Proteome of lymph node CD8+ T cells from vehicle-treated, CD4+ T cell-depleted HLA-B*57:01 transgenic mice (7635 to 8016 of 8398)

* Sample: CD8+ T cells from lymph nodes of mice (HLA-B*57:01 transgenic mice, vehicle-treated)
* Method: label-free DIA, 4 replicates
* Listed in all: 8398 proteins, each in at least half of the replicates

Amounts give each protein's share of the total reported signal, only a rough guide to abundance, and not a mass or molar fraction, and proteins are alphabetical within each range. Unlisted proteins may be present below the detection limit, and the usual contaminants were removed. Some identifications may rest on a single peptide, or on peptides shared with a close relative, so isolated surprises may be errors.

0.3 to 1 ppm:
ATP-binding cassette sub-family A member 9 (Abca9); Bile salt export pump (Abcb11); ATP-binding cassette sub-family C member 10 (Abcc10); Protein ABHD14A (Abhd14a); 1-acylglycerol-3-phosphate O-acyltransferase ABHD5 (Abhd5); Ankyrin repeat and BTB/POZ domain-containing protein 1 (Abtb1); Long-chain-fatty-acid--CoA ligase 6 (Acsl6); Manganese-dependent ADP-ribose/CDP-alcohol diphosphatase (Adprm); Actin filament-associated protein 1 (Afap1); Aryl hydrocarbon receptor (Ahr); Ferroptosis suppressor protein 1 (Aifm2); Polyunsaturated fatty acid lipoxygenase ALOX15 (Alox15); S-adenosylmethionine decarboxylase proenzyme 2 (Amd2/Amd1); Ankyrin-3 (Ank3); Mineralization regulator ANKH (Ankh); Ankyrin repeat domain-containing protein 13C (Ankrd13c); Ankyrin repeat domain-containing protein 13D (Ankrd13d); Ankyrin repeat domain-containing protein 16 (Ankrd16); Ankyrin repeat domain-containing protein 46 (Ankrd46); Anillin (Anln); AP-1 complex subunit sigma-3 (Ap1s3); Adenomatous polyposis coli protein (Apc); Rho GTPase-activating protein 19 (Arhgap19); Rho GTPase-activating protein 21 (Arhgap21); Rho GTPase-activating protein 39 (Arhgap39); Protein ARK2N (Ark2n); ADP-ribosylation factor-like protein 13B (Arl13b); ADP-ribosylation factor-like protein 5B (Arl5b).
LisH domain-containing protein ARMC9 (Armc9); Armadillo repeat-containing X-linked protein 2 (Armcx2); Armadillo repeat-containing X-linked protein 3 (Armcx3); Arylsulfatase K (Arsk); Ankyrin repeat and SOCS box protein 14 (Asb14); Ankyrin repeat and SOCS box protein 7 (Asb7); Cyclic AMP-dependent transcription factor ATF-5 (Atf5); Ubiquitin-like-conjugating enzyme ATG10 (Atg10); Protein Atg16l2 (Atg16l2); ATM interactor (Atmin); Polyamine-transporting ATPase 13A2 (Atp13a2); UDP-GlcNAc:betaGal beta-1,3-N-acetylglucosaminyltransferase 8 (B3gnt8); Queuosine-tRNA galactosyltransferase (B3gntl1); Beta-1,4-galactosyltransferase 7 (B4galt7); BCL-6 corepressor-like protein 1 (Bcorl1); BEN domain-containing protein 4 (Bend4); Bridging integrator 3 (Bin3); Baculoviral IAP repeat-containing protein 5 (Birc5); Vomeromodulin (Bpifb9a); Breast cancer type 1 susceptibility protein homolog (Brca1); B box and SPRY domain-containing protein (Bspry); Complement C1q subcomponent subunit A (C1qa); Complement C1q subcomponent subunit B (C1qb); Carbonic anhydrase 5B, mitochondrial (Ca5b); Zinc finger protein castor homolog 1 (Casz1); Chromobox protein homolog 7 (Cbx7); Coiled-coil domain-containing protein 28B (Ccdc28b); Coiled-coil domain-containing protein 83 (Ccdc83).
Coiled-coil alpha-helical rod protein 1 (Cchcr1); Cell cycle progression protein 1 (Ccpg1); CD160 antigen (Cd160); Scavenger receptor cysteine-rich type 1 protein M130 (Cd163); CD63 antigen (Cd63); Cdc42 effector protein 3 (Cdc42ep3); Cell division cycle-associated protein 3 (Cdca3); CCAAT/enhancer-binding protein beta (Cebpb); Centromere protein M (Cenpm); Centromere protein O (Cenpo); Centrosomal protein of 131 kDa (Cep131); Centrosomal protein of 170 kDa protein B (Cep170b); Centrosomal protein of 290 kDa (Cep290); Ceramide kinase (Cerk); Complement factor H (Cfh); Rab proteins geranylgeranyltransferase component A 2 (Chml); Chondroitin sulfate synthase 2 (Chpf); Chemerin-like receptor 1 (Cmklr1); Nuclear envelope phosphatase-regulatory subunit 1 (Cnep1r1); Metal transporter CNNM2 (Cnnm2); Collagen alpha-2(VI) chain (Col6a2); E3 ubiquitin-protein ligase COP1 (Cop1); Capping protein-inhibiting regulator of actin dynamics (Cracd); Cysteine-rich motor neuron 1 protein (Crim1); Cysteine sulfinic acid decarboxylase (Csad); CTTNBP2 N-terminal-like protein (Cttnbp2nl); Cullin-9 (Cul9); C-X-C chemokine receptor type 3 (Cxcr3).
C-X-C chemokine receptor type 5 (Cxcr5); Cytochrome P450 2B19 (Cyp2b19); Cytochrome P450 4B1 (Cyp4b1); Disabled homolog 2 (Dab2); Serine/threonine-protein kinase DCLK1 (Dclk1); Deoxycytidylate deaminase (Dctd); DCN1-like protein 4 (Dcun1d4); DNA damage-induced apoptosis suppressor protein (Ddias); DENN domain-containing protein 5A (Dennd5a); Cyclin-D-binding Myb-like transcription factor 1 (Dmtf1); DnaJ homolog subfamily C member 30, mitochondrial (Dnajc30); DNA (cytosine-5)-methyltransferase 3B (Dnmt3b); Probable C-mannosyltransferase DPY19L4 (Dpy19l4); tRNA-uridine aminocarboxypropyltransferase 1 (Dtwd1); Endothelin-converting enzyme 1 (Ece1); Erythroid differentiation-related factor 1 (Edrf1); Epidermal growth factor-like protein 7 (Egfl7); ETS domain-containing protein Elk-1 (Elk1); Structure-specific endonuclease subunit EME1 (Eme1); Ectonucleoside triphosphate diphosphohydrolase 7 (Entpd7); Protein EOLA1 (Eola1); Epithelial cell adhesion molecule (Epcam); Ephrin type-B receptor 6 (Ephb6); Protein FAM13B (Fam13b); Protein FAM221A (Fam221a); Protein FAM234B (Fam234b); Protein FAM53C (Fam53c); Fanconi anemia group A protein homolog (Fanca).
Fanconi anemia group B protein homolog (Fancb); Fanconi anemia group G protein homolog (Fancg); E3 ubiquitin-protein ligase FANCL (Fancl); FERM, ARHGEF and pleckstrin domain-containing protein 1 (Farp1); Fas-binding factor 1 (Fbf1); F-box DNA helicase 1 (Fbh1); F-box/LRR-repeat protein 3 (Fbxl3); F-box only protein 10 (Fbxo10); F-box only protein 21 (Fbxo21); Adrenodoxin, mitochondrial (Fdx1); Tyrosine-protein kinase Fes/Fps (Fes); Protein adenylyltransferase FICD (Ficd); Peptidyl-prolyl cis-trans isomerase FKBP10 (Fkbp10); Receptor-type tyrosine-protein kinase FLT3 (Flt3); Choline/ethanolamine transporter FLVCR1 (Flvcr1); Fos-related antigen 2 (Fosl2); Tyrosine-protein kinase FRK (Frk); FERM domain-containing protein 4B (Frmd4b); Furin (Furin); Growth arrest-specific protein 7 (Gas7); Glycine amidinotransferase, mitochondrial (Gatm); Guanylate-binding protein 1 (Gbp1); Flap endonuclease GEN homolog 1 (Gen1); Glucocorticoid-induced transcript 1 protein (Glcci1); Glycosyltransferase 8 domain-containing protein 1 (Glt8d1); Protein GOLM2 (Golm2); G patch domain-containing protein 3 (Gpatch3); Phosphatidylinositol-glycan-specific phospholipase D (Gpld1).
G-protein coupled receptor-associated sorting protein 1 (Gprasp1); Alanine aminotransferase 2 (Gpt2); Glutathione peroxidase 3 (Gpx3); Intracellular hyaluronan-binding protein 4 (Habp4); Hepatitis A virus cellular receptor 2 homolog (Havcr2); Homocysteine-responsive endoplasmic reticulum-resident ubiquitin-like domain member 1 protein (Herpud1); Homocysteine-responsive endoplasmic reticulum-resident ubiquitin-like domain member 2 protein (Herpud2); 3-hydroxy-3-methylglutaryl-coenzyme A reductase (Hmgcr); Hyaluronan mediated motility receptor (Hmmr); Heme oxygenase 1 (Hmox1); Protein Hook homolog 2 (Hook2); Hyccin 2 (Hycc2); ICOS ligand (Icoslg); Interferon alpha/beta receptor 1 (Ifnar1); Immunoglobulin kappa variable 5-48 (Igkv5-48); Ig lambda-2 chain C region (Iglc2); Integrator complex subunit 6-like (Ints6l); Integrin alpha-5 (Itga5); Integral membrane protein 2B (Itm2b); KN motif and ankyrin repeat domain-containing protein 2 (Kank2); BTB/POZ domain-containing protein KCTD5 (Kctd5); KICSTOR subunit 2 (Kics2); Kinesin-like protein KIF18B (Kif18b); Kinesin-like protein KIF7 (Kif7); Kelch-like protein 18 (Klhl18); Kelch-like protein 2 (Klhl2); Kelch-like protein 26 (Klhl26); Kelch-like protein 7 (Klhl7).
Lysine-rich coiled-coil protein 1 (Krcc1); Dolichyl-diphosphooligosaccharide--protein glycosyltransferase subunit KCP2 (Krtcap2); Laminin subunit alpha-2 (Lama2); LanC-like protein 3 (Lancl3); Lebercilin (Lca5); Low-density lipoprotein receptor (Ldlr); Leptin receptor gene-related protein (Leprot); G-protein coupled receptor-associated protein LMBRD2 (Lmbrd2); Lysophosphatidylcholine acyltransferase 2 (Lpcat2); Low-density lipoprotein receptor-related protein 6 (Lrp6); Leucine-rich repeat-containing protein 61 (Lrrc61); Lymphocyte antigen 6D (Ly6d); Lymphocyte antigen 96 (Ly96); Lymphatic vessel endothelial hyaluronic acid receptor 1 (Lyve1); Mitogen-activated protein kinase kinase kinase kinase 5 (Map4k5); MAP kinase-activated protein kinase 5 (Mapkapk5); E3 ubiquitin-protein ligase MARCHF6 (Marchf6); Serine/threonine-protein kinase greatwall (Mastl); Methyl-CpG-binding domain protein 6 (Mbd6); Membrane-bound glycerophospholipid O-acyltransferase 1 (Mboat1); MAPK regulated corepressor interacting protein 2 (Mcrip2); Mediator of RNA polymerase II transcription subunit 11 (Med11); Homeobox protein Meis3 (Meis3); Maternal embryonic leucine zipper kinase (Melk); Methyltransferase-like protein 25B (Mettl25b); N(6)-adenine-specific methyltransferase METTL4 (Mettl4); tRNA N(3)-cytidine methyltransferase METTL8, mitochondrial (Mettl8); E3 ubiquitin-protein ligase MGRN1 (Mgrn1).
Mid1-interacting protein 1 (Mid1ip1); Midnolin (Midn); Mesoderm induction early response protein 2 (Mier2); Max-like protein X (Mlx); Cobalamin trafficking protein CblD (Mmadhc); Mitochondrial inner membrane protein Mpv17 (Mpv17); Large ribosomal subunit protein bL35m (Mrpl35); Membrane-spanning 4-domains subfamily A member 6B (Ms4a6b); Mitochondrial fission regulator 1 (Mtfr1); Mitochondrial nucleoid-associated protein 1 (Mtnap1); Major urinary protein 18 (Mup18/Mup17/Mup6/…); Nicotinate phosphoribosyltransferase (Naprt); Next to BRCA1 gene 1 protein (Nbr1); NADH dehydrogenase [ubiquinone] 1 alpha subcomplex subunit 11 (Ndufa11); NADH dehydrogenase [ubiquinone] 1 alpha subcomplex assembly factor 8 (Ndufaf8); NADH dehydrogenase [ubiquinone] flavoprotein 3, mitochondrial (Ndufv3); Sialidase-3 (Neu3); Neurofibromin (Nf1); Merlin (Nf2); Nidogen-2 (Nid2); NLR family CARD domain-containing protein 4 (Nlrc4); Nocturnin (Noct); Neurotrophin receptor-interacting factor 1 (Nrif1); Transforming growth factor beta activator LRRC33 (Nrros); E3 SUMO-protein ligase NSE2 (Nsmce2); Oxidized purine nucleoside triphosphate hydrolase (Nudt1); Diphosphoinositol polyphosphate phosphohydrolase 2 (Nudt4); OTU domain-containing protein 1 (Otud1).
Ig kappa chain V-III region CBPC 101 (P01664); Ig lambda-1 chain V region H2020 (P01726); Ig heavy chain V regions TEPC 15/S107/HPCM1/HPCM2/HPCM3 (P01787); Ig heavy chain V-III region A4 (P01796); Ig heavy chain V region 441 (P01806); Platelet-activating factor acetylhydrolase 2, cytoplasmic (Pafah2); Bifunctional 3'-phosphoadenosine 5'-phosphosulfate synthase 2 (Papss2); Progestin and adipoQ receptor family member 4 (Paqr4); Membrane progestin receptor beta (Paqr8); Protein mono-ADP-ribosyltransferase PARP11 (Parp11); PAS domain-containing serine/threonine-protein kinase (Pask); All trans-polyprenyl-diphosphate synthase PDSS2 (Pdss2); GPI alpha-1,4-mannosyltransferase I, catalytic subunit (Pigm); GPI alpha-1,6-mannosyltransferase 2 (Pigv); Serine/threonine-protein kinase pim-2 (Pim2); E3 ubiquitin-protein ligase Praja-2 (Pja2); Plakophilin-1 (Pkp1); Cytosolic phospholipase A2 gamma (Pla2g4c); Perilipin-1 (Plin1); Serine/threonine-protein kinase PLK4 (Plk4); Plexin-A1 (Plxna1); Plexin-C1 (Plxnc1); Patatin-like phospholipase domain-containing protein 2 (Pnpla2); DNA polymerase epsilon subunit 3 (Pole3); DNA-directed RNA polymerase II subunit RPB11 (Polr2j); Protein O-linked-mannose beta-1,4-N-acetylglucosaminyltransferase 2 (Pomgnt2); Protein O-mannose kinase (Pomk); Peptidyl-prolyl cis-trans isomerase C (Ppic).
Protein phosphatase 1J (Ppm1j); Protein phosphatase 1 regulatory inhibitor subunit 16B (Ppp1r16b); Serine/threonine-protein phosphatase 2A 56 kDa regulatory subunit beta isoform (Ppp2r5b); PRA1 family protein 2 (Praf2); Interferon-inducible double-stranded RNA-dependent protein kinase activator A (Prkra); Proteasome assembly chaperone 3 (Psmg3); Prostaglandin F2 receptor negative regulator (Ptgfrn); Receptor-type tyrosine-protein phosphatase O (Ptpro); Securin (Pttg1); Parvalbumin alpha (Pvalb); UPF0669 protein C6orf120 homolog (Q9DAY5); Sulfhydryl oxidase 1 (Qsox1); R3H domain-containing protein 2 (R3hdm2); Rab11 family-interacting protein 5 (Rab11fip5); Ras-related protein Rab-27B (Rab27b); DNA repair protein RAD51 homolog 1 (Rad51); RNA-binding protein 4 (Rbm4); ATP-dependent DNA helicase Q4 (Recql4); Resistin-like gamma (Retnlg); Rieske domain-containing protein (Rfesd); E3 ubiquitin-protein ligase RFWD3 (Rfwd3); GTP-binding protein Rit1 (Rit1); E3 ubiquitin-protein ligase RNF125 (Rnf125); E3 ubiquitin-protein ligase RNF130 (Rnf130); E3 ubiquitin-protein ligase RNF135 (Rnf135); E3 ubiquitin-protein ligase RNF168 (Rnf168); E3 ubiquitin-protein ligase RNF4 (Rnf4); E3 ubiquitin-protein ligase NRDP1 (Rnf41).
Nuclear receptor ROR-alpha (Rora); RUN domain-containing protein 1 (Rundc1); AP-4 complex accessory subunit RUSC1 (Rusc1); NAD(+) hydrolase SARM1 (Sarm1); Polycomb protein SCMH1 (Scmh1); Ethanolaminephosphotransferase 1 (Selenoi); Septin-8 (Septin8); Protein SERAC1 (Serac1); Serine protease inhibitor A3F (Serpina3f); Glia-derived nexin (Serpine2); Shugoshin 1 (Sgo1); E3 ubiquitin-protein ligase SIAH2 (Siah2); NAD-dependent protein deacetylase sirtuin-3 (Sirt3); Ski oncogene (Ski); SKI/DACH domain-containing protein 1 (Skida1); Reduced folate transporter (Slc19a1); Solute carrier family 25 member 33 (Slc25a33); Mitochondrial glycine transporter (Slc25a38); Solute carrier family 26 member 6 (Slc26a6); Solute carrier family 2, facilitated glucose transporter member 6 (Slc2a6); Y+L amino acid transporter 2 (Slc7a6); Mitochondrial sodium/calcium exchanger protein (Slc8b1); Small integral membrane protein 29 (Smim29); Sphingomyelin phosphodiesterase (Smpd1); N-lysine methyltransferase SMYD2 (Smyd2); Sterol O-acyltransferase 2 (Soat2); Sclerostin domain-containing protein 1 (Sostdc1); Sperm-associated antigen 5 (Spag5).
Kinetochore protein Spc24 (Spc24); Kinetochore protein Spc25 (Spc25); DNA repair-scaffolding protein (Spidr); DNA-dependent metalloprotease SPRTN (Sprtn); Sterol regulatory element-binding protein 1 (Srebf1); Stabilin-1 (Stab1); Stabilin-2 (Stab2); Metalloreductase STEAP4 (Steap4); SUN domain-containing ossification factor (Suco); Histone-lysine N-methyltransferase SUV39H2 (Suv39h2); Synaptotagmin-11 (Syt11); TGF-beta-activated kinase 1 and MAP3K7-binding protein 3 (Tab3); Transcriptional adapter 2-alpha (Tada2a); Taste receptor type 2 member 129 (Tas2r129); Thromboxane-A synthase (Tbxas1); Dimethyladenosine transferase 2, mitochondrial (Tfb2m); TGF-beta receptor type-1 (Tgfbr1); T-cell immunoreceptor with Ig and ITIM domains (Tigit); TIMELESS-interacting protein (Tipin); Tight junction protein ZO-3 (Tjp3); Toll-like receptor 1 (Tlr1); Toll-like receptor 13 (Tlr13); Transmembrane protein 120B (Tmem120b); Transmembrane protein 141 (Tmem141); Transmembrane protein 161B (Tmem161b); Protein kish-B (Tmem167b); Transmembrane protein 223 (Tmem223); Transmembrane protein 231 (Tmem231).
Transmembrane protein 267 (Tmem267); Protein O-mannosyl-transferase TMTC3 (Tmtc3); Tenascin (Tnc); BTB/POZ domain-containing adapter for CUL3-mediated RhoA degradation protein 2 (Tnfaip1); Tumor necrosis factor receptor superfamily member 1A (Tnfrsf1a); Tumor necrosis factor receptor superfamily member 22 (Tnfrsf22); Tumor necrosis factor receptor superfamily member 9 (Tnfrsf9); Mitochondrial import receptor subunit TOM7 homolog (Tomm7); Apoptosis-stimulating of p53 protein 2 (Tp53bp2); Trophoblast glycoprotein-like (Tpbgl); Two pore channel protein 2 (Tpcn2); TRAF3-interacting protein 1 (Traf3ip1); Trafficking protein particle complex subunit 6A (Trappc6a); E3 ubiquitin-protein ligase TRIM39 (Trim39); E3 ubiquitin-protein ligase TRIM47 (Trim47); E3 ubiquitin-protein ligase TRIM62 (Trim62); Zinc finger transcription factor Trps1 (Trps1); Testis-specific Y-encoded-like protein 4 (Tspyl4); Tetratricopeptide repeat protein 32 (Ttc32); Thioredoxin domain-containing protein 11 (Txndc11); RING finger protein 37 (Ubox5); Ubiquinol-cytochrome c reductase complex assembly factor 6 (Uqcc6); Ubl carboxyl-terminal hydrolase 18 (Usp18); Ubiquitin carboxyl-terminal hydrolase 45 (Usp45); Ubiquitin carboxyl-terminal hydrolase 54 (Usp54); Synaptic vesicle membrane protein VAT-1 homolog-like (Vat1l); Guanine nucleotide exchange factor VAV2 (Vav2); WD repeat, SAM and U-box domain-containing protein 1 (Wdsub1).
WASP homolog-associated protein with actin, membranes and microtubules (Whamm); Solute carrier family 53 member 1 (Xpr1); Xylulose kinase (Xylb); Zinc finger C2HC domain-containing protein 1A (Zc2hc1a); Zinc finger C4H2 domain-containing protein (Zc4h2); AN1-type zinc finger protein 5 (Zfand5); Zinc finger homeobox protein 2 (Zfhx2); Zinc finger protein 12 (Znf12); Zinc finger protein 142 (Znf142); Zinc finger protein 467 (Znf467); Zinc finger protein 516 (Znf516); Zinc finger protein 827 (Znf827); Zinc finger HIT domain-containing protein 1 (Znhit1); Zinc finger HIT domain-containing protein 3 (Znhit3); Zinc finger and SCAN domain-containing protein 2 (Zscan2); Zinc finger SWIM domain-containing protein 3 (Zswim3); Zinc finger-containing ubiquitin peptidase 1 (Zup1); Zinc finger protein ZXDC (Zxdc).